== PC O-42:6 ==

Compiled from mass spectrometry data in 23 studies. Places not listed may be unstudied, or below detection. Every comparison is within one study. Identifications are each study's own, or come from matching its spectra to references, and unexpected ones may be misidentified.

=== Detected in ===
liver (Mus musculus) | 3 studies
blood plasma (Mus musculus) | 3 studies
skeletal muscle (Danio rerio) | 1 study
HEK293 cells (Homo sapiens) | 1 study
BT-549 cells (Homo sapiens) | 1 study
22Rv1 cells (Homo sapiens) | 1 study
hepatocytes (Homo sapiens) | 1 study
blood plasma (Homo sapiens) | 1 study
A375 cells (Homo sapiens) | 1 study
blood serum (Homo sapiens) | 1 study
MIA PaCa-2 cells (Homo sapiens) | 1 study
HT-1080 cells (Homo sapiens) | 1 study
adrenal gland (Mus musculus) | 1 study
brain (Mus musculus) | 1 study
small intestine (Mus musculus) | 1 study
testis (Mus musculus) | 1 study
entorhinal cortex (Mus musculus) | 1 study
primary visual cortex (Mus musculus) | 1 study
cortical neurons (Mus musculus) | 1 study
lung (Mus musculus) | 1 study
heart (Mus musculus) | 1 study
heart ventricle (Mus musculus) | 1 study
mPDAC1 cells (Mus musculus) | 1 study
pancreatic cancer cells (Mus musculus) | 1 study
blood serum (Rattus norvegicus) | 1 study
blood plasma (Rattus norvegicus) | 1 study
hippocampus (Rattus norvegicus) | 1 study
lung (Rattus norvegicus) | 1 study

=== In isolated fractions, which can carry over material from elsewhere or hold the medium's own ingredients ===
skeletal muscle, mitochondria (Mus musculus) | 1 study

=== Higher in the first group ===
blood plasma of 26-week-old female mice; alkylglycerol diet vs standard chow, in dilated cardiomyopathy: 2.6x (n=7)
blood plasma of 26-week-old female mice; alkylglycerol diet vs standard chow, in non-transgenic mice: 2.5x (n=11)
blood plasma of 26-week-old male mice; alkylglycerol diet vs standard chow, in dilated cardiomyopathy: 1.7x (n=8)
ventricles of 26-week-old female mice; alkylglycerol diet vs standard chow, in dilated cardiomyopathy: 2.4x (n=7)
ventricles of 26-week-old female mice; alkylglycerol diet vs standard chow, in non-transgenic mice: 3.8x (n=11)
ventricles of 26-week-old male mice; alkylglycerol diet vs standard chow, in dilated cardiomyopathy: 2.3x (n=8)
ventricles of 26-week-old male mice; alkylglycerol diet vs standard chow, in non-transgenic mice: 2.2x (n=7)

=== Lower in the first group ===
plasma of female mice with experimental autoimmune encephalomyelitis; lauric acid-rich diet vs normal chow, both with vehicle: 2.5x (n=9)
KrasG12D; Trp53-null mouse pancreatic ductal adenocarcinoma cells (mPDAC1) cultured in RPMI-1640; lipid-depleted vs lipid-replete serum, in RPMI: 5.9x (n=3)
KrasG12D; Trp53-null mouse pancreatic ductal adenocarcinoma cells (mPDAC1) cultured in TIFM; lipid-depleted vs lipid-replete serum, in TIFM: 4.2x (n=3)
KrasG12D; Trp53-null mouse pancreatic ductal adenocarcinoma cells (mPDAC1) cultured in TIFM supplemented with 1.149 mM arginine; lipid-depleted vs lipid-replete serum, in TIFM + arginine: 6.5x (n=3)